## Ent2 knockout versus wild-type mouse primary astrocytes under cytokine stimulation and PNP inhibition

Astrocytes were cultured from the brains of newborn wild-type mice and mice lacking Ent2 (Slc29a2), a bidirectional nucleoside transporter thought to mediate inosine efflux from astrocytes. Both genotypes were stimulated for 24 h with TNF-alpha and IL-1alpha to induce reactivity. They were also treated with forodesine, an inhibitor of purine nucleoside phosphorylase, the enzyme that converts inosine to hypoxanthine. Intracellular polar metabolites were measured by targeted HILIC LC-MS in negative ion mode.

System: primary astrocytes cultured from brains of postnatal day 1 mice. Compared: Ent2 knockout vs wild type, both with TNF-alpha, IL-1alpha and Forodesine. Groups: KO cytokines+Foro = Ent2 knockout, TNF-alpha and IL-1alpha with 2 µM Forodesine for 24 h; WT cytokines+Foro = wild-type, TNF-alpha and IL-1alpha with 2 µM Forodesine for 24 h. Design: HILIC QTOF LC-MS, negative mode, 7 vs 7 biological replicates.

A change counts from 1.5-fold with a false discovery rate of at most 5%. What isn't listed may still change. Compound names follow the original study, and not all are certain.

Of 27 compounds tested, 2 were higher and 1 lower in “KO cytokines+Foro” than in “WT cytokines+Foro”.

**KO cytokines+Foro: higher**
- Hypoxanthine | 1.6x, 7/7 agree
- Glycine | 1.6x, 7/7 agree

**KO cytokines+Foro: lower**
- 3-Phosphoglyceric acid | 1.7x, 7/7 agree

Hypoxanthine, the purine base released when inosine is cleaved, is higher in knockout cells. This fits a loss of nucleoside efflux that leaves more inosine inside the cell to be broken down. Glycine rises while 3-phosphoglycerate, the glycolytic intermediate from which serine and glycine are made, falls. The knockout and wild-type cultures come from different animals.